# C45G9.5 – Uncharacterized protein C45G9.5 in Caenorhabditis elegans [Q09278]

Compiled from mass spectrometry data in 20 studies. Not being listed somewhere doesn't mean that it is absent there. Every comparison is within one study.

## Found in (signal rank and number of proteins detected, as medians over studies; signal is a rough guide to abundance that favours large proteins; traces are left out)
- whole animal: no. 1500 of 4700 (4 studies, 1300 to 2600)
- whole organism: no. 1500 of 4800 (4 studies, 1300 to 2400)
- adult worm: no. 1100 of 2100 (1 study)
- gravid adult: no. 1500 of 3400 (1 study)
- larva: no. 1500 of 3300 (1 study)
- L4 larva: no. 2100 of 6000 (1 study)
- whole body: no. 2200 of 5200 (6 studies, 2000 to 3100)
- dauer larva: no. 1800 of 3100 (1 study)
- young adult: no. 2600 of 5200 (2 studies, 1600 to 3600)

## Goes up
- added Sip1 vs no added chaperone — insoluble fraction of lysate from non-synchronized hsp-17 deletion Caenorhabditis elegans heated at 37 °C — 1.7x (n=4)

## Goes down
- adult day 10 vs adult day 1 — single whole adult Caenorhabditis elegans worms — 1.7x (n=10)
- adult day 10 vs adult day 5 — single whole adult Caenorhabditis elegans worms — 1.5x (n=10)
- added Hsp16.2 vs no added chaperone — insoluble fraction of lysate from non-synchronized hsp-17 deletion Caenorhabditis elegans heated at 37 °C — 2.9x (n=4)

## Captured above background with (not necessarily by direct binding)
- Sip1 pull-down vs pre-immune serum control, at 20 °C — antiserum co-immunoprecipitations from lysate of mixed-stage Caenorhabditis elegans worms — 3.9x (n=3)
- Hsp16.2 pull-down vs pre-immune serum control, at 20 °C — antiserum co-immunoprecipitations from lysate of mixed-stage Caenorhabditis elegans worms — 5.2x (n=3)
- Sip1 pull-down vs pre-immune serum control, at 37 °C — antiserum co-immunoprecipitations from lysate of mixed-stage Caenorhabditis elegans worms — 4x (n=3)
- Hsp16.2 pull-down vs pre-immune serum control, at 37 °C — antiserum co-immunoprecipitations from lysate of mixed-stage Caenorhabditis elegans worms — 4.3x (n=3)